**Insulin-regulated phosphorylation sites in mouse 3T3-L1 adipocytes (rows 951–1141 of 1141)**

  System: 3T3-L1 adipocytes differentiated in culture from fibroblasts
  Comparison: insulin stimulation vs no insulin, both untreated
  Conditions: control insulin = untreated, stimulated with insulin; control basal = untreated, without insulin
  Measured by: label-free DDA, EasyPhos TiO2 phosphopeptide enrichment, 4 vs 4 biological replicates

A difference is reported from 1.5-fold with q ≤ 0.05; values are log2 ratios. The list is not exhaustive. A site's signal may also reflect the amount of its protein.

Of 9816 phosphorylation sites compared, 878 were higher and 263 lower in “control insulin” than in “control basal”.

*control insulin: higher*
  Dock7 S1382 (Dedicator of cytokinesis protein 7) [Q8R1A4] | +1.2, 4/4 agree
  Adnp S408 (Activity-dependent neuroprotector homeobox protein) [Q9Z103] | +1.2, 4/4 agree
  Hspa4 T540 (Heat shock 70 kDa protein 4) [Q61316] | +1.2, 4/4 agree
  Atg2b S255 (Autophagy-related protein 2 homolog B) [Q80XK6] | +1.2, 4/4 agree
  Prrc2a S761 (Protein PRRC2A) [Q7TSC1] | +1.2, 4/4 agree
  Tbc1d4 T649 (TBC1 domain family member 4) [Q8BYJ6] | +1.2, 3/3 agree
  Pdzd8 S515 (PDZ domain-containing protein 8) [B9EJ80] | +1.2, 4/4 agree
  Eif4b S219 (Eukaryotic translation initiation factor 4B) [Q8BGD9] | +1.2, 4/4 agree
  Jade1 S735 (Protein Jade-1) [Q6ZPI0] | +1.2, 4/4 agree
  Eif4g3 S436 (Eukaryotic translation initiation factor 4 gamma 3) [Q80XI3] | +1.2, 4/4 agree
  Ulk1 S757 (Serine/threonine-protein kinase ULK1) [O70405] | +1.1, 4/4 agree
  Sik3 S1218 (Serine/threonine-protein kinase SIK3) [Q6P4S6] | +1.1, 3/3 agree
  Stx12 S142 (Syntaxin-12) [Q9ER00] | +1.1, 4/4 agree
  Rxra S22 (Retinoic acid receptor RXR-alpha) [P28700] | +1.1, 4/4 agree
  Ctage5 S671 (Melanoma inhibitory activity protein 2) [H3BKH2] | +1.1, 4/4 agree
  8030462N17Rik S69 (Arkadia (RNF111) N-terminal like PKA signaling regulator 2N) [Q0VAW6] | +1.1, 4/4 agree
  Zc3hc1 S393 (Zinc finger C3HC-type protein 1) [Q80YV2] | +1.1, 4/4 agree
  Fchsd2 S644 (F-BAR and double SH3 domains protein 2) [Q3USJ8] | +1.1, 4/4 agree
  Fam8a1 T70 (Family with sequence similarity 8, member A1) [Q3URQ4] | +1.1, 4/4 agree
  Ube2o S893 ((E3-independent) E2 ubiquitin-conjugating enzyme UBE2O) [Q6ZPJ3] | +1.1, 4/4 agree
  8030462N17Rik S66 (Arkadia (RNF111) N-terminal like PKA signaling regulator 2N) [Q0VAW6] | +1.1, 4/4 agree
  Phf3 S1529 (PHD finger protein 3) [B2RQG2] | +1.1, 3/3 agree
  Snapin S133 (SNARE-associated protein Snapin) [Q9Z266] | +1.1, 4/4 agree
  Kdm5c S317 (Lysine-specific demethylase 5C) [P41230] | +1.1, 4/4 agree
  Plekhg3 S76 (Pleckstrin homology domain-containing family G member 3) [Q4VAC9] | +1.1, 3/3 agree
  Gphn S194 (Gephyrin) [Q8BUV3] | +1.1, 4/4 agree
  Ddx51 S77 (ATP-dependent RNA helicase DDX51) [Q6P9R1] | +1.1, 4/4 agree
  Rbm14 S618 (RNA-binding protein 14) [Q8C2Q3] | +1.1, 4/4 agree
  Kmt2d S2299 (Histone-lysine N-methyltransferase 2D) [Q6PDK2] | +1.1, 4/4 agree
  Trappc9 S953 (Trafficking protein particle complex subunit 9) [Q3U0M1] | +1.1, 4/4 agree
  Carhsp1 S53 (Calcium-regulated heat stable protein 1) [Q9CR86] | +1.1, 4/4 agree
  Wrnip1 S77 (ATPase WRNIP1) [Q91XU0] | +1.1, 3/3 agree
  Sh3pxd2a S721 (SH3 and PX domain-containing protein 2A) [O89032] | +1.1, 4/4 agree
  Tpr T2135 (Nucleoprotein TPR) [F6ZDS4] | +1.1, 3/3 agree
  Sos1 S1251 (Son of sevenless homolog 1) [Q62245] | +1.1, 4/4 agree
  Klf15 S237 (Krueppel-like factor 15) [Q9EPW2] | +1.1, 3/3 agree
  Epb41l1 S540 (Band 4.1-like protein 1) [Q9Z2H5] | +1.1, 4/4 agree
  Mdm2 S161 (E3 ubiquitin-protein ligase Mdm2) [P23804] | +1.1, 4/4 agree
  Pdlim5 S111 (PDZ and LIM domain protein 5) [Q8CI51] | +1.1, 3/3 agree
  Jpt1 S131 (Jupiter microtubule associated homolog 1) [P97825] | +1.1, 4/4 agree
  Ints12 S354 (Integrator complex subunit 12) [Q9D168] | +1.1, 4/4 agree
  Irs1 S887 (Insulin receptor substrate 1) [P35569] | +1.1, 4/4 agree
  Nfia S383 (Nuclear factor 1) [Q02780] | +1.1, 4/4 agree
  Tns1 S1126 (Tensin-1) [E9Q0S6] | +1.1, 3/3 agree
  Sec31a S801 (Protein transport protein Sec31A) [Q3UPL0] | +1.1, 4/4 agree
  Ppp4r2 S226 (Serine/threonine-protein phosphatase 4 regulatory subunit 2) [Q0VGB7] | +1.1, 4/4 agree
  Dync1li2 S446 (Cytoplasmic dynein 1 light intermediate chain 2) [Q6PDL0] | +1.1, 4/4 agree
  Slc20a2 S385 (Sodium-dependent phosphate transporter 2) [Q80UP8] | +1.0, 3/3 agree
  Add1 S12 (Alpha-adducin) [Q9QYC0] | +1.0, 3/3 agree
  Tnks1bp1 S568 (182 kDa tankyrase-1-binding protein) [P58871] | +1.0, 4/4 agree
  Kmt2d T4388 (Histone-lysine N-methyltransferase 2D) [Q6PDK2] | +1.0, 4/4 agree
  Ugdh T474 (UDP-glucose 6-dehydrogenase) [O70475] | +1.0, 3/3 agree
  Add1 T610 (Alpha-adducin) [Q9QYC0] | +1.0, 4/4 agree
  Vcpip1 S756 (Deubiquitinating protein VCPIP1) [Q8CDG3] | +1.0, 4/4 agree
  Phldb1 S51 (Pleckstrin homology-like domain family B member 1) [Q6PDH0] | +1.0, 4/4 agree
  Prrc2a S1217 (Protein PRRC2A) [Q7TSC1] | +1.0, 4/4 agree
  Sqstm1 T272 (Sequestosome-1) [Q64337] | +1.0, 4/4 agree
  Lmna S611 (Prelamin-A/C) [P48678] | +1.0, 4/4 agree
  Bltp1 S1355 (Bridge-like lipid transfer protein family member 1) [A2AAE1] | +1.0, 3/3 agree
  Peg10 S30 (Retrotransposon-derived protein PEG10) [Q7TN75] | +1.0, 4/4 agree
  Irs2 S1151 (Insulin receptor substrate 2) [P81122] | +1.0, 4/4 agree
  Chchd2 S45 (Coiled-coil-helix-coiled-coil-helix domain-containing protein 2) [Q9D1L0] | +1.0, 3/3 agree
  Gphn S188 (Gephyrin) [Q8BUV3] | +1.0, 4/4 agree
  Fhod1 S502 (FH1/FH2 domain-containing protein 1) [Q6P9Q4] | +1.0, 4/4 agree
  Thrap3 S695 (Thyroid hormone receptor-associated protein 3) [Q569Z6] | +1.0, 4/4 agree
  Tnrc6a S928 (Trinucleotide repeat-containing gene 6A protein) [Q3UHK8] | +1.0, 4/4 agree
  Tasor S653 (Protein TASOR) [Q69ZR9] | +1.0, 4/4 agree
  Atxn2l S109 (Ataxin-2-like protein) [Q7TQH0] | +1.0, 4/4 agree
  Bod1l S637 (Biorientation of chromosomes in cell division protein 1-like 1) [E9Q6J5] | +1.0, 3/3 agree
  Cnot4 S432 (CCR4-NOT transcription complex subunit 4) [Q8BT14] | +1.0, 4/4 agree
  Gys1 S645 (Glycogen [starch] synthase, muscle) [Q9Z1E4] | +1.0, 4/4 agree
  Mylk S1795 (Myosin light chain kinase, smooth muscle) [Q6PDN3] | +1.0, 4/4 agree
  Pkn2 S582 (Serine/threonine-protein kinase N2) [Q8BWW9] | +1.0, 3/3 agree
  Depdc5 S579 (GATOR1 complex protein DEPDC5) [P61460] | +1.0, 4/4 agree
  Macf1 S3082 (Microtubule-actin cross-linking factor 1) [B1ARU4] | +1.0, 4/4 agree
  Pi4ka S233 (Phosphatidylinositol 4-kinase alpha) [E9Q3L2] | +1.0, 3/3 agree
  Tbc1d4 S348 (TBC1 domain family member 4) [Q8BYJ6] | +1.0, 4/4 agree
  Sox5 S414 (Transcription factor SOX-5) [P35710] | +1.0, 4/4 agree
  Usp24 S62 (Ubiquitin carboxyl-terminal hydrolase 24) [B1AY13] | +1.0, 3/3 agree
  Mrc2 S1452 (C-type mannose receptor 2) [Q64449] | +1.0, 3/3 agree
  Mier1 S482 (Mesoderm induction early response protein 1) [Q5UAK0] | +1.0, 4/4 agree
  Depdc5 S582 (GATOR1 complex protein DEPDC5) [P61460] | +1.0, 4/4 agree
  Myo9b S1218 (Unconventional myosin-IXb) [Q9QY06] | +1.0, 4/4 agree
  Rbm3 S133 (RNA-binding protein 3) [O89086] | +1.0, 4/4 agree
  Raver1 S576 (Ribonucleoprotein PTB-binding 1) [Q9CW46] | +1.0, 4/4 agree
  Atxn2 S702 (Ataxin-2) [O70305] | +1.0, 3/3 agree
  Ahnak S5378 (AHNAK nucleoprotein) [E9Q616] | +1.0, 4/4 agree
  Arhgap21 S918 (Rho GTPase-activating protein 21) [Q6DFV3] | +1.0, 3/3 agree
  Wiz S1045 (Protein Wiz) [O88286] | +1.0, 4/4 agree
  Erbin S1150 (Erbin) [Q80TH2] | +1.0, 4/4 agree
  Map1a S1762 (Microtubule-associated protein 1A) [Q9QYR6] | +1.0, 4/4 agree
  Bcl9l S939 (B-cell CLL/lymphoma 9-like protein) [Q67FY2] | +0.9, 4/4 agree
  Mier1 S487 (Mesoderm induction early response protein 1) [Q5UAK0] | +0.9, 4/4 agree
  Shroom1 S188 (Protein Shroom1) [Q5SX79] | +0.9, 4/4 agree
  Mdm2 S183 (E3 ubiquitin-protein ligase Mdm2) [P23804] | +0.9, 4/4 agree
  Cct3 S252 (T-complex protein 1 subunit gamma) [P80318] | +0.9, 3/3 agree
  Tnks1bp1 S1657 (182 kDa tankyrase-1-binding protein) [P58871] | +0.9, 4/4 agree
  Rptor S863 (Regulatory-associated protein of mTOR) [Q8K4Q0] | +0.9, 4/4 agree
  Sorbs1 S254 (Sorbin and SH3 domain-containing protein 1) [Q62417] | +0.9, 4/4 agree
  Camsap1 S1133 (Calmodulin-regulated spectrin-associated protein 1) [A2AHC3] | +0.9, 3/3 agree
  Rad23a S92 (UV excision repair protein RAD23 homolog A) [P54726] | +0.9, 3/3 agree
  Dcaf6 S336 (DDB1- and CUL4-associated factor 6) [Q9DC22] | +0.9, 4/4 agree
  Top2b S1537 (DNA topoisomerase 2-beta) [Q64511] | +0.9, 4/4 agree
  Zyx S336 (Zyxin) [Q62523] | +0.9, 4/4 agree
  Snx17 S421 (Sorting nexin-17) [Q8BVL3] | +0.9, 3/3 agree
  Sipa1l1 S288 (Signal-induced proliferation-associated 1-like protein 1) [Q8C0T5] | +0.9, 4/4 agree
  Atg2b S496 (Autophagy-related protein 2 homolog B) [Q80XK6] | +0.9, 4/4 agree
  Trim28 S473 (Transcription intermediary factor 1-beta) [Q62318] | +0.9, 4/4 agree
  Erbin S1171 (Erbin) [Q80TH2] | +0.9, 4/4 agree
  Farp1 S875 (FERM, ARHGEF and pleckstrin domain-containing protein 1) [F8VPU2] | +0.9, 4/4 agree
  Spag9 T217 (C-Jun-amino-terminal kinase-interacting protein 4) [Q58A65] | +0.9, 4/4 agree
  Phf2 S848 (Lysine-specific demethylase PHF2) [Q9WTU0] | +0.9, 4/4 agree
  Abi1 S231 (Abl interactor 1) [Q8CBW3] | +0.9, 4/4 agree
  Sipa1l1 S1547 (Signal-induced proliferation-associated 1-like protein 1) [Q8C0T5] | +0.9, 4/4 agree
  Hcfc1 S666 (Host cell factor 1) [Q61191] | +0.9, 4/4 agree
  Q922M7 S189 (Ashwin) | +0.9, 4/4 agree
  Araf S255 (Serine/threonine-protein kinase A-Raf) [P04627] | +0.9, 4/4 agree
  Ahnak T4342 (AHNAK nucleoprotein) [E9Q616] | +0.9, 4/4 agree
  Map3k11 S525 (Mitogen-activated protein kinase kinase kinase 11) [Q80XI6] | +0.9, 4/4 agree
  Urgcp S829 (Up-regulator of cell proliferation) [Q5NCI0] | +0.9, 4/4 agree
  Rnf11 S14 (RING finger protein 11) [Q9QYK7] | +0.9, 4/4 agree
  Ybx3 S33 (Y-box-binding protein 3) [Q9JKB3] | +0.9, 4/4 agree
  Eif4b S406 (Eukaryotic translation initiation factor 4B) [Q8BGD9] | +0.9, 4/4 agree
  Fam91a1 S671 (Protein FAM91A1) [Q3UVG3] | +0.9, 4/4 agree
  Specc1 S133 (Cytospin-B) [Q5SXY1] | +0.9, 4/4 agree
  Jmjd1c S135 (Probable JmjC domain-containing histone demethylation protein 2C) [Q69ZK6] | +0.9, 4/4 agree
  Mtus1 S1204 (Microtubule-associated tumor suppressor 1 homolog) [Q5HZI1] | +0.8, 4/4 agree
  Rptor S877 (Regulatory-associated protein of mTOR) [Q8K4Q0] | +0.8, 4/4 agree
  Gys1 S641 (Glycogen [starch] synthase, muscle) [Q9Z1E4] | +0.8, 4/4 agree
  Nup98 T670 (Nuclear pore complex protein Nup98-Nup96) [Q6PFD9] | +0.8, 4/4 agree
  Tnks1bp1 S763 (182 kDa tankyrase-1-binding protein) [P58871] | +0.8, 4/4 agree
  Sash1 S534 (SAM and SH3 domain-containing protein 1) [P59808] | +0.8, 4/4 agree
  Prkag2 S122 (5'-AMP-activated protein kinase subunit gamma-2) [Q91WG5] | +0.8, 4/4 agree
  Fchsd2 S646 (F-BAR and double SH3 domains protein 2) [Q3USJ8] | +0.8, 4/4 agree
  Pikfyve S299 (1-phosphatidylinositol 3-phosphate 5-kinase) [Q9Z1T6] | +0.8, 4/4 agree
  Sh3kbp1 S274 (SH3 domain-containing kinase-binding protein 1) [Q8R550] | +0.8, 4/4 agree
  Gphn S270 (Gephyrin) [Q8BUV3] | +0.8, 3/3 agree
  Mllt1 S261 (Btk-PH-domain binding protein) [Q9ERL0] | +0.8, 4/4 agree
  Ehd1 S456 (EH domain-containing protein 1) [Q9WVK4] | +0.8, 4/4 agree
  Ulk1 S521 (Serine/threonine-protein kinase ULK1) [O70405] | +0.8, 4/4 agree
  Ppp1r10 S313 (Serine/threonine-protein phosphatase 1 regulatory subunit 10) [Q80W00] | +0.8, 4/4 agree
  Rbm33 S357 (RNA-binding protein 33) [Q9CXK9] | +0.8, 4/4 agree
  Eif2d S238 and/or S241 (Eukaryotic translation initiation factor 2D) [Q61211] | +0.8, 4/4 agree
  Tnks1bp1 S976 (182 kDa tankyrase-1-binding protein) [P58871] | +0.8, 4/4 agree
  Paat S423 (ATPase PAAT) [Q9D2Q3] | +0.8, 4/4 agree
  Thrap3 S253 (Thyroid hormone receptor-associated protein 3) [Q569Z6] | +0.8, 4/4 agree
  Irf2bpl S69 (Probable E3 ubiquitin-protein ligase IRF2BPL) [Q8K3X4] | +0.8, 4/4 agree
  Usp15 S229 (Ubiquitin carboxyl-terminal hydrolase 15) [Q8R5H1] | +0.8, 4/4 agree
  Hgsnat S238 (Heparan-alpha-glucosaminide N-acetyltransferase) [Q3UDW8] | +0.8, 4/4 agree
  Mlh1 S481 (DNA mismatch repair protein Mlh1) [Q9JK91] | +0.8, 4/4 agree
  Slc35b1 T76 (Solute carrier family 35 member B1) [P97858] | +0.8, 4/4 agree
  Eif4b S445 (Eukaryotic translation initiation factor 4B) [Q8BGD9] | +0.8, 4/4 agree
  Szt2 S1644 (KICSTOR complex protein SZT2) [A2A9C3] | +0.8, 4/4 agree
  Znrf2 S75 (E3 ubiquitin-protein ligase ZNRF2) [Q71FD5] | +0.7, 4/4 agree
  Arhgef17 S414 (Rho guanine nucleotide exchange factor 17) [Q80U35] | +0.7, 4/4 agree
  Map3k11 S508 (Mitogen-activated protein kinase kinase kinase 11) [Q80XI6] | +0.7, 4/4 agree
  Adnp S708 (Activity-dependent neuroprotector homeobox protein) [Q9Z103] | +0.7, 4/4 agree
  Dennd4a S1225 (DENN domain containing 4A) [E9Q8V6] | +0.7, 4/4 agree
  Frmd8 S24 (FERM domain-containing protein 8) [Q3UFK8] | +0.7, 3/3 agree
  Cobll1 S1092 (Cordon-bleu protein-like 1) [Q3UMF0] | +0.7, 4/4 agree
  Tns2 S120 (Tensin-2) [Q8CGB6] | +0.7, 4/4 agree
  Tmem94 S522 (Transmembrane protein 94) [Q7TSH8] | +0.7, 4/4 agree
  Trarg1 S70 (Trafficking regulator of GLUT4 1) [Q8C838] | +0.7, 4/4 agree
  Dgat1 S20 (Diacylglycerol O-acyltransferase 1) [Q9Z2A7] | +0.7, 4/4 agree
  Nfix S280 (Nuclear factor 1 X-type) [P70257] | +0.7, 4/4 agree
  Phf3 S1112 (PHD finger protein 3) [B2RQG2] | +0.7, 4/4 agree
  Srrm2 S2335 (Serine/arginine repetitive matrix protein 2) [Q8BTI8] | +0.7, 4/4 agree
  Ppip5k1 S959 (Inositol hexakisphosphate and diphosphoinositol-pentakisphosphate kinase 1) [A2ARP1] | +0.7, 4/4 agree
  Mknk2 S431 (MAP kinase-interacting serine/threonine-protein kinase 2) [Q8CDB0] | +0.7, 4/4 agree
  Arhgef7 S673 (Rho guanine nucleotide exchange factor 7) [Q9ES28] | +0.7, 4/4 agree
  Ranbp2 S2083 (E3 SUMO-protein ligase RanBP2) [Q9ERU9] | +0.7, 4/4 agree
  Git1 S601 (ARF GTPase-activating protein GIT1) [Q68FF6] | +0.7, 4/4 agree
  Pparg S112 (Peroxisome proliferator-activated receptor gamma) [P37238] | +0.7, 4/4 agree
  Ahnak S5536 (AHNAK nucleoprotein) [E9Q616] | +0.7, 4/4 agree
  Serbp1 S234 (SERPINE1 mRNA-binding protein 1) [Q9CY58] | +0.7, 4/4 agree
  Akap2 S984 (A-kinase anchor protein 2) [F7AA26] | +0.7, 4/4 agree
  Pdxdc1 T687 (Pyridoxal-dependent decarboxylase domain-containing protein 1) [Q99K01] | +0.7, 4/4 agree
  Xpo4 S521 (Exportin-4) [Q9ESJ0] | +0.6, 4/4 agree
  U2af1 S61 (Splicing factor U2AF 35 kDa subunit) [Q9D883] | +0.6, 4/4 agree
  C3 S671 (Complement C3) [P01027] | +0.6, 4/4 agree
  Ice2 S152 (Little elongation complex subunit 2) [Q3UZ18] | +0.6, 4/4 agree
  Epb41l1 S441 (Band 4.1-like protein 1) [Q9Z2H5] | +0.6, 4/4 agree
  Ankrd17 S1705 (Ankyrin repeat domain-containing protein 17) [Q99NH0] | +0.6, 4/4 agree
  Arfgap3 S331 (ADP-ribosylation factor GTPase-activating protein 3) [Q9D8S3] | +0.6, 4/4 agree
  Sf3b1 S194 (Splicing factor 3B subunit 1) [Q99NB9] | +0.6, 4/4 agree
  Cdc42bpb T1680 (Serine/threonine-protein kinase MRCK beta) [Q7TT50] | +0.6, 3/3 agree
  Bcl9l S1014 (B-cell CLL/lymphoma 9-like protein) [Q67FY2] | +0.6, 4/4 agree
  Cd2ap S458 (CD2-associated protein) [Q9JLQ0] | +0.6, 4/4 agree
  Wnk1 S172 (Serine/threonine-protein kinase WNK1) [P83741] | +0.6, 4/4 agree
  Lats1 S463 (Serine/threonine-protein kinase LATS1) [Q8BYR2] | +0.6, 4/4 agree
  Scaf4 S717 (SR-related and CTD-associated factor 4) [Q7TSH6] | +0.6, 4/4 agree